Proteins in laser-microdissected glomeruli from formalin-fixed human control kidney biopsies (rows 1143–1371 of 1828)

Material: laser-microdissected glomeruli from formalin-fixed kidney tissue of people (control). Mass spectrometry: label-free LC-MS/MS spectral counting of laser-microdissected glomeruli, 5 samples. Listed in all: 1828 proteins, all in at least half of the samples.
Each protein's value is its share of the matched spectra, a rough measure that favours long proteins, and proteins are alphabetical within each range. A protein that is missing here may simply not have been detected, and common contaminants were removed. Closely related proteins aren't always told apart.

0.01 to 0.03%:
- Acyl-coenzyme A thioesterase 2, mitochondrial (ACOT2/ACOT6/ACOT1)
- Disintegrin and metalloproteinase domain-containing protein 10 (ADAM10)
- Adenosine kinase (ADK)
- Proteasomal ubiquitin receptor ADRM1 (ADRM1)
- Actin filament-associated protein 1-like 2 (AFAP1L2)
- S-adenosylhomocysteine hydrolase-like protein 1 (AHCYL1/AHCYL2)
- Aldo-keto reductase family 7 member A3 (AKR7A3)
- Retinal dehydrogenase 2 (ALDH1A2)
- Aldehyde dehydrogenase, dimeric NADP-preferring (ALDH3A1/ALDH3B1/ALDH3B2/…)
- Rabankyrin-5 (ANKFY1)
- Anoctamin-6 (ANO6)
- AP-1 complex subunit beta-1 (AP1B1)
- AP-3 complex subunit sigma-1 (AP3S1)
- Apolipoprotein C-I (APOC1)
- Rho guanine nucleotide exchange factor 17 (ARHGEF17)
- Actin-related protein 2/3 complex subunit 5 (ARPC5)
- Argininosuccinate lyase (ASL)
- ATPase family AAA domain-containing protein 3C (ATAD3C/ATAD3B/ATAD3A)
- Atlastin-3 (ATL3)
- Sodium/potassium-transporting ATPase subunit beta-3 (ATP1B3)
- V-type proton ATPase subunit G 1 (ATP6V1G1/ATP6V1G2)
- V-type proton ATPase subunit H (ATP6V1H)
- B-cell receptor-associated protein 31 (BCAP31)
- Biglycan (BGN)
- Bone marrow stromal antigen 2 (BST2)
- Complement component 1 Q subcomponent-binding protein, mitochondrial (C1QBP)
- Complement component C7 (C7)
- Complement component C8 alpha chain (C8A)
- Peripheral plasma membrane protein CASK (CASK)
- Caskin-2 (CASKIN2)
- Cell cycle and apoptosis regulator protein 2 (CCAR2)
- CD151 antigen (CD151)
- Hematopoietic progenitor cell antigen CD34 (CD34)
- CD9 antigen (CD9)
- Phosphatidate cytidylyltransferase 2 (CDS2)
- Complement factor D (CFD)
- Cofilin-2 (CFL2)
- Cingulin-like protein 1 (CGNL1)
- MICOS complex subunit MIC19 (CHCHD3)
- Chloride intracellular channel protein 2 (CLIC2)
- N-acylneuraminate cytidylyltransferase (CMAS)
- Bifunctional coenzyme A synthase (COASY)
- Coatomer subunit zeta-1 (COPZ1)
- Cytochrome c oxidase subunit 6C (COX6C)
- Cytochrome c oxidase subunit 7A2, mitochondrial (COX7A2)
- Carboxypeptidase M (CPM)
- Cleavage and polyadenylation specificity factor subunit 6 (CPSF6)
- Cathepsin B (CTSB)
- Cathepsin G (CTSG)
- Cytochrome c1, heme protein, mitochondrial (CYC1)
- Disabled homolog 2 (DAB2)
- DAZ-associated protein 1 (DAZAP1)
- N(G),N(G)-dimethylarginine dimethylaminohydrolase 1 (DDAH1)
- Probable ATP-dependent RNA helicase DDX6 (DDX6)
- Neutrophil defensin 1 (DEFA1/DEFA3)
- Dehydrogenase/reductase SDR family member 7 (DHRS7)
- DnaJ homolog subfamily A member 1 (DNAJA1)
- DnaJ homolog subfamily A member 2 (DNAJA2)
- 5-hydroxymethyl-dUMP N-hydrolase (DNPH1)
- Dipeptidyl peptidase 4 (DPP4)
- A-type potassium channel modulatory protein DPP6 (DPP6)
- Dual specificity protein phosphatase 23 (DUSP23)
- Dual specificity protein phosphatase 3 (DUSP3)
- Cytoplasmic dynein 1 light intermediate chain 1 (DYNC1LI1)
- Dynein light chain roadblock-type 2 (DYNLRB2/DYNLRB1)
- Ethylmalonyl-CoA decarboxylase (ECHDC1)
- Eukaryotic translation initiation factor 1b (EIF1B/EIF1)
- Eukaryotic translation initiation factor 2 subunit 3 (EIF2S3/EIF2S3B)
- Eukaryotic translation initiation factor 3 subunit D (EIF3D)
- Eukaryotic translation initiation factor 3 subunit E (EIF3E)
- Eukaryotic translation initiation factor 3 subunit F (EIF3F)
- Eukaryotic translation initiation factor 3 subunit I (EIF3I)
- Eukaryotic translation initiation factor 3 subunit M (EIF3M)
- Epidermal growth factor receptor kinase substrate 8-like protein 2 (EPS8L2)
- Erlin-1 (ERLIN1/ERLIN2)
- Endoplasmic reticulum resident protein 29 (ERP29)
- Endothelial cell-selective adhesion molecule (ESAM)
- Fatty acid-binding protein, liver (FABP1)
- Fatty acid-binding protein, heart (FABP3)
- Phenylalanine--tRNA ligase beta subunit (FARSB)
- Fermitin family homolog 3 (FERMT3)
- Peptidyl-prolyl cis-trans isomerase FKBP2 (FKBP2)
- Formin-binding protein 1-like (FNBP1L)
- Protein farnesyltransferase/geranylgeranyltransferase type-1 subunit alpha (FNTA)
- Glycine--tRNA ligase (GARS1)
- Glutamine amidotransferase-like class 1 domain-containing protein 3, mitochondrial (GATD3)
- GDP-L-fucose synthase (GFUS)
- Glutaredoxin-1 (GLRX)
- Glycine N-acyltransferase (GLYAT)
- Glia maturation factor gamma (GMFG)
- Guanine nucleotide-binding protein G(i) subunit alpha-3 (GNAI3)
- Guanine nucleotide-binding protein G(z) subunit alpha (GNAZ/GNA13)
- Glucosamine-6-phosphate deaminase 1 (GNPDA1)
- Glutathione S-transferase A2 (GSTA2/GSTA3/GSTA5)
- Glutathione S-transferase Mu 2 (GSTM2)
- Glycogenin-1 (GYG1)
- Very-long-chain (3R)-3-hydroxyacyl-CoA dehydratase 3 (HACD3)
- HLA class I histocompatibility antigen, C alpha chain (HLA-C)
- Hydroxysteroid dehydrogenase-like protein 2 (HSDL2)
- Interferon-induced transmembrane protein 1 (IFITM1/IFITM3/IFITM2)
- Immunoglobulin heavy constant gamma 4 (IGHG4)
- Immunoglobulin kappa variable 3-20 (IGKV3-20)
- Integrin alpha-2 (ITGA2)
- Kelch repeat and BTB domain-containing protein 11 (KBTBD11)
- Lysosome-associated membrane glycoprotein 2 (LAMP2)
- Ragulator complex protein LAMTOR1 (LAMTOR1)
- Galectin-7 (LGALS7)
- Galectin-8 (LGALS8)
- Acyl-protein thioesterase 2 (LYPLA2)
- Core histone macro-H2A.2 (MACROH2A2)
- Amine oxidase [flavin-containing] A (MAOA)
- Cell surface glycoprotein MUC18 (MCAM)
- Methionine aminopeptidase 1 (METAP1)
- Glutathione S-transferase 3, mitochondrial (MGST3)
- Mannosyl-oligosaccharide glucosidase (MOGS)
- S-methyl-5'-thioadenosine phosphorylase (MTAP)
- Myeloid-associated differentiation marker (MYADM)
- Myosin-11 (MYH11)
- NADH dehydrogenase [ubiquinone] 1 alpha subcomplex subunit 10, mitochondrial (NDUFA10)
- NHL repeat-containing protein 2 (NHLRC2)
- NPC intracellular cholesterol transporter 2 (NPC2)
- Ribosyldihydronicotinamide dehydrogenase [quinone] (NQO2)
- GTPase NRas (NRAS/HRAS/KRAS)
- Neuropilin-1 (NRP1)
- 5'(3')-deoxyribonucleotidase, cytosolic type (NT5C)
- Nuclear migration protein nudC (NUDC)
- Nuclear transport factor 2 (NUTF2)
- Serine/threonine-protein kinase PAK 3 (PAK3/PAK1/PAK2)
- Poly [ADP-ribose] polymerase 1 (PARP1)
- Pterin-4-alpha-carbinolamine dehydratase (PCBD1/PCBD2)
- Prefoldin subunit 2 (PFDN2)
- Phosphoglucomutase-like protein 5 (PGM5)
- Phosphatase and actin regulator 4 (PHACTR4)
- Phosphatidylinositol transfer protein alpha isoform (PITPNA)
- Plakophilin-4 (PKP4)
- Proteolipid protein 2 (PLP2)
- Plexin-B2 (PLXNB2)
- Protein PML (PML)
- Protein O-glucosyltransferase 3 (POGLUT3)
- Serum paraoxonase/arylesterase 2 (PON2)
- NADPH--cytochrome P450 reductase (POR)
- POTE ankyrin domain family member F (POTEF/POTEI/POTEJ/…)
- Inorganic pyrophosphatase 2, mitochondrial (PPA2)
- Lysosomal Pro-X carboxypeptidase (PRCP)
- cAMP-dependent protein kinase type I-alpha regulatory subunit (PRKAR1A/PRKAR1B)
- Ribose-phosphate pyrophosphokinase 2 (PRPS2/PRPS1L1/PRPS1)
- PC4 and SFRS1-interacting protein (PSIP1)
- Proteasome subunit beta type-10 (PSMB10)
- Proteasome subunit beta type-9 (PSMB9)
- 26S proteasome non-ATPase regulatory subunit 12 (PSMD12)
- 26S proteasome non-ATPase regulatory subunit 4 (PSMD4)
- 26S proteasome non-ATPase regulatory subunit 5 (PSMD5)
- 26S proteasome non-ATPase regulatory subunit 8 (PSMD8)
- KH domain-containing RNA-binding protein QKI (QKI)
- Rab11 family-interacting protein 1 (RAB11FIP1/RAB11FIP2)
- Ras-related protein Rab-18 (RAB18)
- Ras-related protein Rab-8A (RAB8A)
- Arginine--tRNA ligase, cytoplasmic (RARS1)
- RNA-binding protein with multiple splicing (RBPMS)
- Rho-associated protein kinase 1 (ROCK1)
- Large ribosomal subunit protein eL21 (RPL21)
- Large ribosomal subunit protein uL14 (RPL23)
- Large ribosomal subunit protein uL15 (RPL27A)
- Large ribosomal subunit protein eL31 (RPL31)
- Large ribosomal subunit protein eL32 (RPL32)
- Large ribosomal subunit protein eL34 (RPL34)
- Large ribosomal subunit protein eL36 (RPL36)
- Regulation of nuclear pre-mRNA domain-containing protein 1B (RPRD1B)
- Small ribosomal subunit protein eS10 (RPS10/RPS10P5)
- Small ribosomal subunit protein eS26 (RPS26/RPS26P11)
- RuvB-like 2 (RUVBL2)
- Secretory carrier-associated membrane protein 3 (SCAMP3)
- Syntenin-1 (SDCBP)
- Succinate dehydrogenase [ubiquinone] iron-sulfur subunit, mitochondrial (SDHB)
- Protein transport protein Sec24C (SEC24C)
- Protein transport protein Sec61 subunit beta (SEC61B)
- Septin-10 (SEPTIN10)
- Splicing factor 1 (SF1)
- Splicing factor 3B subunit 2 (SF3B2)
- Splicing factor 3B subunit 3 (SF3B3)
- 14-3-3 protein sigma (SFN)
- SH3 domain-binding glutamic acid-rich-like protein 3 (SH3BGRL3)
- Endophilin-B2 (SH3GLB2)
- Choline transporter-like protein 1 (SLC44A1)
- Putative small nuclear ribonucleoprotein G-like protein 15 (SNRPGP15/SNRPG)
- Alpha-1-syntrophin (SNTA1)
- Sorting nexin-5 (SNX5)
- Sorting nexin-6 (SNX6)
- Signal peptidase complex subunit 2 (SPCS2)
- Signal recognition particle 9 kDa protein (SRP9)
- Serine/arginine-rich splicing factor 3 (SRSF3)
- Translocon-associated protein subunit delta (SSR4)
- Serine/threonine-protein kinase 24 (STK24)
- Serine-threonine kinase receptor-associated protein (STRAP)
- Surfeit locus protein 4 (SURF4)
- Switch-associated protein 70 (SWAP70)
- Tubulin-folding cofactor B (TBCB)
- Protein TFG (TFG)
- Transforming growth factor beta receptor type 3 (TGFBR3)
- Thrombospondin-1 (THBS1/THBS2)
- Thyroid hormone receptor-associated protein 3 (THRAP3)
- Tight junction protein 2 (TJP2)
- Transmembrane emp24 domain-containing protein 10 (TMED10)
- Transmembrane emp24 domain-containing protein 2 (TMED2)
- Transmembrane emp24 domain-containing protein 7 (TMED7)
- Voltage-gated monoatomic cation channel TMEM109 (TMEM109)
- Tropomodulin-1 (TMOD1/TMOD4)
- Thymosin beta-10 (TMSB10)
- Transportin-2 (TNPO2/TNPO1)
- Target of Myb1 membrane trafficking protein (TOM1)
- Torsin-1A-interacting protein 1 (TOR1AIP1)
- Tropomyosin beta chain (TPM2)
- Transformer-2 protein homolog beta (TRA2B)
- Tumor susceptibility gene 101 protein (TSG101)
- Tetratricopeptide repeat protein 38 (TTC38)
- Splicing factor U2AF 35 kDa subunit (U2AF1)
- NEDD8-conjugating enzyme Ubc12 (UBE2M)
- Ubiquitin-conjugating enzyme E2 variant 1 (UBE2V1/UBE2V2)
- Ubiquilin-4 (UBQLN4/UBQLN2/UBQLN1)
- Ubiquitin-fold modifier-conjugating enzyme 1 (UFC1)
- Ubiquitin carboxyl-terminal hydrolase 14 (USP14)
- Vesicle-associated membrane protein 2 (VAMP2)
- Vesicle-associated membrane protein 5 (VAMP5)
- Intermembrane lipid transfer protein VPS13C (VPS13C)
- Vacuolar protein sorting-associated protein 4B (VPS4B/FIGNL1)
- Vacuolar protein sorting-associated protein VTA1 homolog (VTA1)
- WD repeat and FYVE domain-containing protein 1 (WDFY1)
- WD repeat-containing protein 13 (WDR13)
- WAS/WASL-interacting protein family member 3 (WIPF3)